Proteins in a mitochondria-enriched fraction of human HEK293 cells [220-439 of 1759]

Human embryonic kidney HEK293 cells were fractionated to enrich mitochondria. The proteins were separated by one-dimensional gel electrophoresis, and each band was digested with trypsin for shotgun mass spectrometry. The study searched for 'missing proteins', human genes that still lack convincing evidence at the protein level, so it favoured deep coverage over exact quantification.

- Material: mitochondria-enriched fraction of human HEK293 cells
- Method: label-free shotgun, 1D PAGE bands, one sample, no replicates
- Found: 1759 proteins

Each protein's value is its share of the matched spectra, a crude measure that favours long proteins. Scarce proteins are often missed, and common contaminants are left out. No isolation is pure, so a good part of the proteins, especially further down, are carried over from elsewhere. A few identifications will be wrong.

rank,gene,protein_id,protein,abundance (%),usual_location
220,ANXA2,P07355,Annexin A2,0.096,secreted and extracellular space
221,LETM1,O95202,Mitochondrial proton/calcium exchanger protein,0.096,mitochondrion
222,BCKDHB,P21953,"2-oxoisovalerate dehydrogenase subunit beta, mitochondrial",0.096,mitochondrion
223,TARS2,Q9BW92,"Threonine--tRNA ligase, mitochondrial",0.096,mitochondrion
224,CYB5B,O43169,Cytochrome b5 type B,0.096,mitochondrion
225,GRPEL1,Q9HAV7,"GrpE protein homolog 1, mitochondrial",0.094,mitochondrion
226,MTCH2,Q9Y6C9,Mitochondrial carrier homolog 2,0.094,mitochondrion
227,EARS2,Q5JPH6,"Nondiscriminating glutamyl-tRNA synthetase EARS2, mitochondrial",0.094,mitochondrion
228,MIPEP,Q99797,Mitochondrial intermediate peptidase,0.094,mitochondrion
229,CCT4,P50991,T-complex protein 1 subunit delta,0.094,cytoplasm and melanosome
230,GDI2,P50395,Rab GDP dissociation inhibitor beta,0.091,cytoplasm and membrane
231,ERAL1,O75616,"GTPase Era, mitochondrial",0.091,mitochondrion
232,GNB2,P62879,Guanine nucleotide-binding protein G(I)/G(S)/G(T) subunit beta-2,0.089,cytoplasm and perinuclear region
233,GATD3,P0DPI2,"Glutamine amidotransferase-like class 1 domain-containing protein 3, mitochondrial",0.089,mitochondrion
234,EIF5A,P63241,Eukaryotic translation initiation factor 5A-1,0.089,cytoplasm and nucleus
235,PNPT1,Q8TCS8,"Polyribonucleotide nucleotidyltransferase 1, mitochondrial",0.086,cytoplasm and mitochondrion
236,PC,P11498,"Pyruvate carboxylase, mitochondrial",0.086,mitochondrion
237,CYP51A1,Q16850,Lanosterol 14-alpha demethylase,0.086,endoplasmic reticulum and microsome membrane
238,SLC25A24,Q6NUK1,Mitochondrial adenyl nucleotide antiporter SLC25A24,0.086,mitochondrion
239,YWHAE,P62258,14-3-3 protein epsilon,0.086,nucleus and cytoplasm
240,MARS2,Q96GW9,"Methionine--tRNA ligase, mitochondrial",0.086,mitochondrion
241,AASS,Q9UDR5,"Alpha-aminoadipic semialdehyde synthase, mitochondrial",0.086,mitochondrion
242,DDX28,Q9NUL7,Probable ATP-dependent RNA helicase DDX28,0.086,nucleus and mitochondrion
243,NLN,Q9BYT8,"Neurolysin, mitochondrial",0.086,mitochondrion and cytoplasm
244,HK1,P19367,Hexokinase-1,0.086,mitochondrion and cytoplasm
245,GART,P22102,Trifunctional purine biosynthetic protein adenosine-3,0.084,
246,ACAA1,P09110,"3-ketoacyl-CoA thiolase, peroxisomal",0.084,peroxisome
247,PPIA,P62937,Peptidyl-prolyl cis-trans isomerase A,0.084,cytoplasm and secreted
248,PICALM,Q13492,Phosphatidylinositol-binding clathrin assembly protein,0.084,cell membrane and membrane
249,PDK3,Q15120,"[Pyruvate dehydrogenase (acetyl-transferring)] kinase isozyme 3, mitochondrial",0.084,mitochondrion
250,ACLY,P53396,ATP-citrate synthase,0.084,cytoplasm and cytosol
251,GNB1,P62873,Guanine nucleotide-binding protein G(I)/G(S)/G(T) subunit beta-1,0.084,
252,PPP2R1A,P30153,Serine/threonine-protein phosphatase 2A 65 kDa regulatory subunit A alpha isoform,0.084,cytoplasm and nucleus
253,CLIC4,Q9Y696,Chloride intracellular channel protein 4,0.084,cytoplasm and cytoskeleton
254,TOMM22,Q9NS69,Mitochondrial import receptor subunit TOM22 homolog,0.084,mitochondrion
255,MRPL21,Q7Z2W9,Large ribosomal subunit protein bL21m,0.084,mitochondrion
256,FAHD2B/FAHD2A,Q6P2I3,"Oxaloacetate tautomerase FAHD2B, mitochondrial",0.084,mitochondrion
257,CKAP4,Q07065,Cytoskeleton-associated protein 4,0.081,endoplasmic reticulum and cell membrane
258,NARS2,Q96I59,Asparaginyl-tRNA synthetase,0.081,mitochondrion
259,GPT2,Q8TD30,Alanine aminotransferase 2,0.081,
260,TIMM23,O14925,Mitochondrial import inner membrane translocase subunit Tim23,0.081,mitochondrion
261,NDUFA10,O95299,"NADH dehydrogenase [ubiquinone] 1 alpha subcomplex subunit 10, mitochondrial",0.081,mitochondrion
262,GNAS,P63092,Guanine nucleotide-binding protein G(s) subunit alpha isoforms short,0.081,cell membrane
263,ALDH9A1,P49189,4-trimethylaminobutyraldehyde dehydrogenase,0.081,cytoplasm and cytosol
264,PABPC1,P11940,Polyadenylate-binding protein 1,0.079,cytoplasm and stress granule
265,CDK5RAP1,Q96SZ6,Mitochondrial tRNA methylthiotransferase CDK5RAP1,0.079,mitochondrion
266,FASTKD2,Q9NYY8,"FAST kinase domain-containing protein 2, mitochondrial",0.079,mitochondrion
267,XPNPEP3,Q9NQH7,Xaa-Pro aminopeptidase 3,0.079,mitochondrion and cytoplasm
268,ECH1,Q13011,"Delta(3,5)-Delta(2,4)-dienoyl-CoA isomerase, mitochondrial",0.079,mitochondrion and peroxisome
269,ACSS1,Q9NUB1,"Acetyl-coenzyme A synthetase 2-like, mitochondrial",0.079,mitochondrion
270,MRPS34,P82930,Small ribosomal subunit protein mS34,0.079,mitochondrion
271,ATIC,P31939,Bifunctional purine biosynthesis protein ATIC,0.079,cytoplasm and cytosol
272,ANXA5,P08758,Annexin A5,0.079,
273,ABCD3,P28288,ATP-binding cassette sub-family D member 3,0.079,peroxisome
274,SCRIB,Q14160,Protein scribble homolog,0.079,cell membrane and cell junction
275,FOXRED1,Q96CU9,FAD-dependent oxidoreductase domain-containing protein 1,0.079,mitochondrion
276,MRPL39,Q9NYK5,Large ribosomal subunit protein mL39,0.079,mitochondrion
277,HAX1,O00165,HCLS1-associated protein X-1,0.079,mitochondrion and endoplasmic reticulum
278,RARS1,P54136,"Arginine--tRNA ligase, cytoplasmic",0.076,cytoplasm and cytosol
279,RAP1B,P61224,Ras-related protein Rap-1b,0.076,cell membrane and cytoplasm
280,SEPTIN2,Q15019,Septin-2,0.074,cytoplasm and cytoskeleton
281,PYCR1,P32322,"Pyrroline-5-carboxylate reductase 1, mitochondrial",0.074,mitochondrion
282,POLDIP2,Q9Y2S7,Polymerase delta-interacting protein 2,0.074,mitochondrion and nucleus
283,ATPAF1,Q5TC12,ATP synthase mitochondrial F1 complex assembly factor 1,0.074,mitochondrion
284,SDR39U1,Q9NRG7,Epimerase family protein SDR39U1,0.074,
285,CCT3,P49368,T-complex protein 1 subunit gamma,0.074,cytoplasm
286,H2AX,P16104,Histone H2AX,0.074,nucleus and chromosome
287,SDHB,P21912,"Succinate dehydrogenase [ubiquinone] iron-sulfur subunit, mitochondrial",0.074,mitochondrion
288,HIBADH,P31937,"3-hydroxyisobutyrate dehydrogenase, mitochondrial",0.074,mitochondrion
289,FASTKD5,Q7L8L6,"FAST kinase domain-containing protein 5, mitochondrial",0.074,mitochondrion
290,GPI,P06744,Glucose-6-phosphate isomerase,0.074,cytoplasm and secreted
291,RPS7,P62081,Small ribosomal subunit protein eS7,0.071,cytoplasm and cytoskeleton
292,MSN,P26038,Moesin,0.071,cell membrane and cytoplasm
293,UTRN,P46939,Utrophin,0.071,postsynaptic cell membrane and cytoplasm
294,GGH,Q92820,Gamma-glutamyl hydrolase,0.071,secreted and extracellular space
295,NT5DC3,Q86UY8,5'-nucleotidase domain-containing protein 3,0.071,
296,WARS2,Q9UGM6,"Tryptophan--tRNA ligase, mitochondrial",0.071,mitochondrion
297,FKBP8,Q14318,Peptidyl-prolyl cis-trans isomerase FKBP8,0.071,mitochondrion
298,KARS1,Q15046,Lysine--tRNA ligase,0.071,cytoplasm and cytosol
299,GTPBP3,Q969Y2,"5-taurinomethyluridine-[tRNA] synthase subunit GTPB3, mitochondrial",0.071,mitochondrion and cytoplasm
300,ATP5PB,P24539,"ATP synthase peripheral stalk subunit b, mitochondrial",0.071,mitochondrion
301,ATP5MF,P56134,"ATP synthase F(0) complex subunit f, mitochondrial",0.071,mitochondrion
302,SLC25A10,Q9UBX3,Mitochondrial dicarboxylate carrier,0.071,mitochondrion
303,ACOT9,Q9Y305,"Acyl-coenzyme A thioesterase 9, mitochondrial",0.069,mitochondrion
304,CAT,P04040,Catalase,0.069,peroxisome
305,RPLP0,P05388,Large ribosomal subunit protein uL10,0.069,nucleus and cytoplasm
306,PHGDH,O43175,D-3-phosphoglycerate dehydrogenase,0.069,
307,NOMO2,Q5JPE7,BOS complex subunit NOMO2,0.069,endoplasmic reticulum
308,RUVBL1,Q9Y265,RuvB-like 1,0.069,nucleus and nucleoplasm
309,CCT8,P50990,T-complex protein 1 subunit theta,0.069,cytoplasm and cytoskeleton
310,CRYZ,Q08257,Quinone oxidoreductase,0.069,cytoplasm
311,EIF4A1,P60842,Eukaryotic initiation factor 4A-I,0.069,cytoplasm and perinuclear region
312,HYOU1,Q9Y4L1,Hypoxia up-regulated protein 1,0.069,endoplasmic reticulum
313,QRSL1,Q9H0R6,"Glutamyl-tRNA(Gln) amidotransferase subunit A, mitochondrial",0.069,mitochondrion
314,RPUSD3,Q6P087,Mitochondrial mRNA pseudouridine synthase RPUSD3,0.069,mitochondrion
315,COQ9,O75208,"Ubiquinone biosynthesis protein COQ9, mitochondrial",0.069,mitochondrion
316,AKAP12,Q02952,A-kinase anchor protein 12,0.069,cytoplasm and cell cortex
317,ATP1A1,P05023,Sodium/potassium-transporting ATPase subunit alpha-1,0.069,cell membrane and basolateral cell membrane
318,PTRH2,Q9Y3E5,"Peptidyl-tRNA hydrolase 2, mitochondrial",0.069,mitochondrion
319,MRPL40,Q9NQ50,Large ribosomal subunit protein mL40,0.066,mitochondrion
320,THNSL1,Q8IYQ7,Threonine synthase-like 1,0.066,
321,BCKDHA,P12694,"2-oxoisovalerate dehydrogenase subunit alpha, mitochondrial",0.066,mitochondrion
322,ANXA6,P08133,Annexin A6,0.066,cytoplasm and melanosome
323,IARS1,P41252,"Isoleucine--tRNA ligase, cytoplasmic",0.066,cytoplasm and cytosol
324,SCCPDH,Q8NBX0,Saccharopine dehydrogenase-like oxidoreductase,0.066,
325,OXSM,Q9NWU1,"3-oxoacyl-[acyl-carrier-protein] synthase, mitochondrial",0.066,mitochondrion
326,YWHAB,P31946,14-3-3 protein beta/alpha,0.066,cytoplasm and melanosome
327,MRPL12,P52815,Large ribosomal subunit protein bL12m,0.066,mitochondrion
328,PTBP1,P26599,Polypyrimidine tract-binding protein 1,0.066,nucleus
329,ESYT1,Q9BSJ8,Extended synaptotagmin-1,0.066,endoplasmic reticulum and cell membrane
330,GCAT,O75600,"2-amino-3-ketobutyrate coenzyme A ligase, mitochondrial",0.066,mitochondrion and nucleus
331,NSDHL,Q15738,"Sterol-4-alpha-carboxylate 3-dehydrogenase, decarboxylating",0.066,endoplasmic reticulum and lipid droplet
332,SUCLA2,Q9P2R7,"Succinate--CoA ligase [ADP-forming] subunit beta, mitochondrial",0.064,mitochondrion
333,SPTBN1,Q01082,"Spectrin beta chain, non-erythrocytic 1",0.064,cytoplasm and cytoskeleton
334,ALDH4A1,P30038,"Delta-1-pyrroline-5-carboxylate dehydrogenase, mitochondrial",0.064,mitochondrion
335,PARK7,Q99497,Parkinson disease protein 7,0.064,cell membrane and cytoplasm
336,MPST,P25325,3-mercaptopyruvate sulfurtransferase,0.064,cytoplasm and mitochondrion
337,SARS2,Q9NP81,"Serine--tRNA ligase, mitochondrial",0.064,mitochondrion
338,HIBCH,Q6NVY1,"3-hydroxyisobutyryl-CoA hydrolase, mitochondrial",0.064,mitochondrion
339,IDH3B,O43837,"Isocitrate dehydrogenase [NAD] subunit beta, mitochondrial",0.064,mitochondrion
340,GCN1,Q92616,Stalled ribosome sensor GCN1,0.064,cytoplasm
341,HCCS,P53701,Holocytochrome c-type synthase,0.064,mitochondrion and membrane
342,PRORP,O15091,Mitochondrial ribonuclease P catalytic subunit,0.064,mitochondrion
343,DDX3X,O00571,ATP-dependent RNA helicase DDX3X,0.064,cell membrane and nucleus
344,MARCHF5,Q9NX47,E3 ubiquitin-protein ligase MARCHF5,0.064,mitochondrion and endoplasmic reticulum
345,GNAI2,P04899,Guanine nucleotide-binding protein G(i) subunit alpha-2,0.064,cytoplasm and cytoskeleton
346,MRPL45,Q9BRJ2,Large ribosomal subunit protein mL45,0.062,mitochondrion
347,ABCE1,P61221,ATP-binding cassette sub-family E member 1,0.062,cytoplasm and mitochondrion
348,MRPL17,Q9NRX2,Large ribosomal subunit protein bL17m,0.062,mitochondrion
349,RAB10,P61026,Ras-related protein Rab-10,0.062,cytoplasmic vesicle membrane and Golgi
350,FECH,P22830,"Ferrochelatase, mitochondrial",0.062,mitochondrion
351,IBA57,Q5T440,"Iron-sulfur cluster assembly factor IBA57, mitochondrial",0.062,mitochondrion
352,CAD,P27708,Multifunctional protein CAD,0.062,cytoplasm and nucleus
353,ACO2,Q99798,"Aconitate hydratase, mitochondrial",0.062,mitochondrion
354,TFB1M,Q8WVM0,"Dimethyladenosine transferase 1, mitochondrial",0.062,mitochondrion
355,TMLHE,Q9NVH6,"Trimethyllysine dioxygenase, mitochondrial",0.062,mitochondrion
356,MACROD1,Q9BQ69,ADP-ribose glycohydrolase MACROD1,0.062,nucleus
357,PRPS1,P60891,Ribose-phosphate pyrophosphokinase 1,0.062,
358,PDHX,O00330,"Pyruvate dehydrogenase protein X component, mitochondrial",0.062,mitochondrion
359,PFN1,P07737,Profilin-1,0.059,cytoplasm and cytoskeleton
360,PDK1,Q15118,"[Pyruvate dehydrogenase (acetyl-transferring)] kinase isozyme 1, mitochondrial",0.059,mitochondrion
361,MRPS28,Q9Y2Q9,Small ribosomal subunit protein bS1m,0.059,mitochondrion
362,NUDT19,A8MXV4,Acyl-coenzyme A diphosphatase NUDT19,0.059,peroxisome
363,AFDN,P55196,Afadin,0.059,cell junction and adherens junction
364,GUK1,Q16774,Guanylate kinase,0.059,photoreceptor inner segment and cytoplasm
365,HMGCL,P35914,"Hydroxymethylglutaryl-CoA lyase, mitochondrial",0.059,mitochondrion and peroxisome
366,ALDH1L2,Q3SY69,Mitochondrial 10-formyltetrahydrofolate dehydrogenase,0.059,mitochondrion
367,PRKAR2A,P13861,cAMP-dependent protein kinase type II-alpha regulatory subunit,0.059,cytoplasm and cell membrane
368,MRPL50,Q8N5N7,Large ribosomal subunit protein mL50,0.059,mitochondrion
369,MRPS17,Q9Y2R5,Small ribosomal subunit protein uS17m,0.059,mitochondrion
370,MFF,Q9GZY8,Mitochondrial fission factor,0.059,mitochondrion and peroxisome
371,NNT,Q13423,"NAD(P) transhydrogenase, mitochondrial",0.059,mitochondrion
372,ECSIT,Q9BQ95,"Evolutionarily conserved signaling intermediate in Toll pathway, mitochondrial",0.059,cytoplasm and nucleus
373,COMT,P21964,Catechol O-methyltransferase,0.059,cytoplasm and cell membrane
374,MRPS35,P82673,Small ribosomal subunit protein mS35,0.059,mitochondrion
375,WDR1,O75083,WD repeat-containing protein 1,0.059,cytoplasm and cytoskeleton
376,RPL6,Q02878,Large ribosomal subunit protein eL6,0.059,cytoplasm and cytosol
377,SYNCRIP,O60506,Heterogeneous nuclear ribonucleoprotein Q,0.057,cytoplasm and microsome
378,PDP1,Q9P0J1,"[Pyruvate dehydrogenase [acetyl-transferring]]-phosphatase 1, mitochondrial",0.057,mitochondrion
379,MRPS30,Q9NP92,Large ribosomal subunit protein mL65,0.057,mitochondrion
380,EXD2,Q9NVH0,Exonuclease 3'-5' domain-containing protein 2,0.057,mitochondrion and nucleus
381,CCT5,P48643,T-complex protein 1 subunit epsilon,0.057,cytoplasm and cytoskeleton
382,NDUFA8,P51970,NADH dehydrogenase [ubiquinone] 1 alpha subcomplex subunit 8,0.057,mitochondrion
383,METTL15,A6NJ78,12S rRNA N(4)-cytidine methyltransferase METTL15,0.057,mitochondrion
384,AKAP1,Q92667,"A-kinase anchor protein 1, mitochondrial",0.057,mitochondrion
385,NIPSNAP1,Q9BPW8,Protein NipSnap homolog 1,0.057,mitochondrion
386,PGAM5,Q96HS1,"Serine/threonine-protein phosphatase PGAM5, mitochondrial",0.057,mitochondrion
387,YWHAQ,P27348,14-3-3 protein theta,0.057,cytoplasm
388,IMPDH2,P12268,Inosine-5'-monophosphate dehydrogenase 2,0.057,cytoplasm and nucleus
389,CLIC1,O00299,Chloride intracellular channel protein 1,0.057,nucleus and cytoplasm
390,UBA1,P22314,Ubiquitin-like modifier-activating enzyme 1,0.057,cytoplasm and mitochondrion
391,NADK2,Q4G0N4,"NAD kinase 2, mitochondrial",0.057,mitochondrion
392,RMND1,Q9NWS8,Required for meiotic nuclear division protein 1 homolog,0.057,mitochondrion
393,CORO7,P57737,Coronin-7,0.057,Golgi and cytoplasmic vesicle
394,MCCC1,Q96RQ3,"Methylcrotonoyl-CoA carboxylase subunit alpha, mitochondrial",0.057,mitochondrion
395,GTPBP6,O43824,Putative GTP-binding protein 6,0.054,
396,CLPP,Q16740,"ATP-dependent Clp protease proteolytic subunit, mitochondrial",0.054,mitochondrion
397,SLC25A15,Q9Y619,Mitochondrial ornithine transporter 1,0.054,mitochondrion
398,IDI1,Q13907,Isopentenyl-diphosphate Delta-isomerase 1,0.054,peroxisome
399,MTCH1,Q9NZJ7,Mitochondrial carrier homolog 1,0.054,mitochondrion
400,PCCA,P05165,"Propionyl-CoA carboxylase alpha chain, mitochondrial",0.054,mitochondrion
401,DNAJC5,Q9H3Z4,DnaJ homolog subfamily C member 5,0.054,cytoplasm and cytosol
402,RPSA,P08865,Small ribosomal subunit protein uS2,0.054,cell membrane and cytoplasm
403,CALR,P27797,Calreticulin,0.054,endoplasmic reticulum and cytoplasm
404,KYAT3,Q6YP21,Kynurenine--oxoglutarate transaminase 3,0.054,
405,NFS1,Q9Y697,Cysteine desulfurase,0.054,mitochondrion and cytoplasm
406,SLC25A1,P53007,"Tricarboxylate transport protein, mitochondrial",0.054,mitochondrion
407,PTCD1,O75127,"Pentatricopeptide repeat-containing protein 1, mitochondrial",0.054,mitochondrion
408,HNRNPK,P61978,Heterogeneous nuclear ribonucleoprotein K,0.054,cytoplasm and nucleus
409,MTERF3,Q96E29,"Transcription termination factor 3, mitochondrial",0.054,mitochondrion
410,RPL4,P36578,Large ribosomal subunit protein uL4,0.054,cytoplasm
411,SND1,Q7KZF4,Staphylococcal nuclease domain-containing protein 1,0.052,cytoplasm and nucleus
412,ACADS,P16219,"Short-chain specific acyl-CoA dehydrogenase, mitochondrial",0.052,mitochondrion
413,RPS10,P46783,Small ribosomal subunit protein eS10,0.052,cytoplasm and nucleus
414,MTPAP,Q9NVV4,"Poly(A) RNA polymerase, mitochondrial",0.052,cytoplasm and mitochondrion
415,SLC25A32,Q9H2D1,Solute carrier family 25 member 32,0.052,mitochondrion
416,CLYBL,Q8N0X4,"Citramalyl-CoA lyase, mitochondrial",0.052,mitochondrion
417,MT-ND5,P03915,NADH-ubiquinone oxidoreductase chain 5,0.052,mitochondrion
418,NDUFAF3,Q9BU61,NADH dehydrogenase [ubiquinone] 1 alpha subcomplex assembly factor 3,0.052,nucleus and mitochondrion
419,MTO1,Q9Y2Z2,"5-taurinomethyluridine-[tRNA] synthase subunit MTO1, mitochondrial",0.052,mitochondrion
420,STXBP3,O00186,Syntaxin-binding protein 3,0.052,cytoplasm and cytosol
421,QTRT2,Q9H974,Queuine tRNA-ribosyltransferase accessory subunit 2,0.052,cytoplasm and mitochondrion
422,ATP6V1A,P38606,V-type proton ATPase catalytic subunit A,0.052,cytoplasm and cytosol
423,MRPL41,Q8IXM3,Large ribosomal subunit protein mL41,0.052,mitochondrion
424,ETFB,P38117,Electron transfer flavoprotein subunit beta,0.052,mitochondrion
425,MDH1,P40925,"Malate dehydrogenase, cytoplasmic",0.052,cytoplasm and cytosol
426,DBT,P11182,"Lipoamide acyltransferase component of branched-chain alpha-keto acid dehydrogenase complex, mitochondrial",0.052,mitochondrion
427,TIMM17A,Q99595,Mitochondrial import inner membrane translocase subunit Tim17-A,0.052,mitochondrion
428,CD81,P60033,CD81 antigen,0.052,cell membrane and basolateral cell membrane
429,GK,P32189,Glycerol kinase,0.052,mitochondrion and nucleus
430,ACSF2,Q96CM8,"Medium-chain acyl-CoA ligase ACSF2, mitochondrial",0.049,mitochondrion
431,RTN4,Q9NQC3,Reticulon-4,0.049,endoplasmic reticulum and cell membrane
432,AK4,P27144,"Adenylate kinase 4, mitochondrial",0.049,mitochondrion
433,UBE2L3,P68036,Ubiquitin-conjugating enzyme E2 L3,0.049,nucleus and cytoplasm
434,NDUFAF7,Q7L592,"Protein arginine methyltransferase NDUFAF7, mitochondrial",0.049,mitochondrion
435,PTCD3,Q96EY7,Small ribosomal subunit protein mS39,0.049,mitochondrion
436,PDLIM1,O00151,PDZ and LIM domain protein 1,0.049,cytoplasm and cytoskeleton
437,LMAN1,P49257,Protein ERGIC-53,0.049,endoplasmic reticulum and Golgi
438,BSG,P35613,Basigin,0.049,melanosome and cell membrane
439,ETFDH,Q16134,"Electron transfer flavoprotein-ubiquinone oxidoreductase, mitochondrial",0.049,mitochondrion